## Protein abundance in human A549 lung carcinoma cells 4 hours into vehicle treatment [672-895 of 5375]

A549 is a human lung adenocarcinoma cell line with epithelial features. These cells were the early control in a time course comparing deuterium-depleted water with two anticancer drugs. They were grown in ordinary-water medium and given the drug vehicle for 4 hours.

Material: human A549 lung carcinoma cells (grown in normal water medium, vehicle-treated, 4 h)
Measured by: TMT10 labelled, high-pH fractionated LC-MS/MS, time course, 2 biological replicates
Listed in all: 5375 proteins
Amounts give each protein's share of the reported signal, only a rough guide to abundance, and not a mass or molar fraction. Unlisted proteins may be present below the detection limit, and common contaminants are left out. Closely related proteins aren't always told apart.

GSS: 0.039%
PRPF3: 0.039%
CUL3: 0.039%
H1-10: 0.039%
ANXA7: 0.039%
NUP88: 0.039%
RAD23B: 0.039%
SMCHD1: 0.039%
AHSA1: 0.039%
SNRPA: 0.039%
SYMPK: 0.038%
CYFIP1: 0.038%
RPL13A: 0.038%
RPS13: 0.038%
CNN2: 0.038%
HKDC1: 0.038%
ELAC2: 0.038%
PTBP1: 0.038%
PRMT1: 0.038%
PPP2R2A: 0.038%
BOP1: 0.038%
SRP72: 0.038%
EIF4A3: 0.038%
PRDX3: 0.038%
TXLNA: 0.038%
ALDH3A2: 0.038%
HNRNPUL1: 0.038%
NUCB1: 0.038%
PSMC4: 0.038%
PTGR1: 0.038%
DBNL: 0.037%
DDX19A/DDX19B: 0.037%
RBM28: 0.037%
SKIC3: 0.037%
GOT1: 0.037%
RAB11B: 0.037%
HERC4: 0.037%
POLR1A: 0.037%
CAVIN1: 0.037%
PSMD13: 0.037%
MYL6: 0.037%
PPID: 0.037%
SSRP1: 0.037%
ACO2: 0.037%
MAGED2: 0.037%
GTF3C1: 0.037%
LUZP1: 0.037%
ELAVL1: 0.037%
RAB7A: 0.037%
MAGOH/MAGOHB: 0.037%
CDC37: 0.037%
TRIM16: 0.037%
SLTM: 0.037%
NARS1: 0.037%
TPM2: 0.037%
ECPAS: 0.037%
GPD2: 0.037%
RBM25: 0.037%
DDX6: 0.037%
CALU: 0.037%
ECH1: 0.037%
RPL36A: 0.036%
FAM120A: 0.036%
DDX27: 0.036%
ACOT1/ACOT2: 0.036%
CDC73: 0.036%
RRP1B: 0.036%
U2SURP: 0.036%
FERMT2: 0.036%
TXNDC5: 0.036%
ANLN: 0.036%
ME1: 0.036%
TUBB3: 0.036%
HSPA2: 0.036%
EPB41L1: 0.036%
CCDC6: 0.036%
KIF11: 0.036%
TPP2: 0.036%
RPLP2: 0.036%
UACA: 0.036%
NIBAN2: 0.036%
LETM1: 0.036%
CPNE3: 0.036%
DEK: 0.036%
PSMB5: 0.036%
PSPC1: 0.036%
KPNA2: 0.036%
APMAP: 0.036%
VDAC3: 0.036%
ACAT1: 0.036%
PSMB7: 0.036%
HSPA4L: 0.036%
EHD2: 0.035%
RBM4: 0.035%
ATP5F1C: 0.035%
MT2A: 0.035%
CEMIP2: 0.035%
S100A6: 0.035%
FUBP3: 0.035%
FMC1/LUC7L2: 0.035%
YBX1: 0.035%
UBE2O: 0.035%
LARP4: 0.035%
HNRNPF: 0.035%
ESYT1: 0.035%
IDH3A: 0.035%
AP2M1: 0.035%
PAFAH1B1: 0.035%
TSR1: 0.035%
PELP1: 0.035%
ADH5: 0.035%
SART1: 0.035%
EIF3F: 0.035%
RPL32: 0.035%
DDX24: 0.035%
GTF2F2: 0.035%
IKBIP: 0.035%
RPL10A: 0.035%
AFG3L2: 0.035%
WDR11: 0.035%
MAP7: 0.035%
CRYZ: 0.035%
XPO5: 0.034%
NUP107: 0.034%
PSMA4: 0.034%
SON: 0.034%
EFHD2: 0.034%
MYO1E: 0.034%
RNPEP: 0.034%
PRMT5: 0.034%
NOP56: 0.034%
RPL17: 0.034%
DYNC1LI1: 0.034%
PPP4R3A: 0.034%
DDOST: 0.034%
OSBP: 0.034%
YWHAH: 0.034%
GNL2: 0.034%
DCTN2: 0.034%
API5: 0.034%
IPO9: 0.034%
ARPC2: 0.034%
PITPNB: 0.034%
MTHFD2: 0.034%
OGDH: 0.034%
UQCRC1: 0.034%
PMM2: 0.034%
UBE2L3: 0.034%
BAG3: 0.033%
ENAH: 0.033%
AKR1A1: 0.033%
STT3B: 0.033%
RPL18: 0.033%
ECHS1: 0.033%
CNDP2: 0.033%
SCRIB: 0.033%
LRRC59: 0.033%
SLC25A24: 0.033%
AIMP1: 0.033%
TBCE: 0.033%
ARHGAP1: 0.033%
CPD: 0.033%
IK: 0.033%
S100A4: 0.033%
RAB10: 0.033%
HMGA1: 0.033%
NCAPH: 0.033%
CPNE1: 0.033%
MACROH2A1: 0.033%
PXN: 0.032%
DRG1: 0.032%
RPS10-NUDT3: 0.032%
TES: 0.032%
NAA10: 0.032%
SUGT1: 0.032%
TWF1: 0.032%
DUT: 0.032%
SRP14: 0.032%
PLAA: 0.032%
RPL15: 0.032%
PTGES2: 0.032%
FARSA: 0.032%
ERCC6L: 0.032%
SMS: 0.032%
PREP: 0.032%
PGRMC1: 0.032%
NCOR2: 0.032%
TP53I3: 0.032%
ALDH9A1: 0.032%
PSME1: 0.032%
VAPB: 0.032%
CDC5L: 0.032%
SH3KBP1: 0.032%
CDC42BPB: 0.032%
SBDS: 0.032%
ARF1: 0.032%
NRDC: 0.032%
OGA: 0.032%
NUDT5: 0.032%
CD2AP: 0.032%
SHTN1: 0.032%
PDAP1: 0.031%
TBRG4: 0.031%
THOC2: 0.031%
CIAPIN1: 0.031%
CCAR1: 0.031%
PPP2CA: 0.031%
LACTB: 0.031%
AHCYL1: 0.031%
RPL35: 0.031%
GRHPR: 0.031%
SNX2: 0.031%
TUBB: 0.031%
ATRX: 0.031%
MRPL45: 0.031%
RUVBL1: 0.031%
TACC1: 0.031%
ADSL: 0.031%
TBCA: 0.031%
HMGB1/HMGB1P1: 0.031%
PBK: 0.031%
CLTA: 0.031%
SNRPA1: 0.031%
PPP5C: 0.031%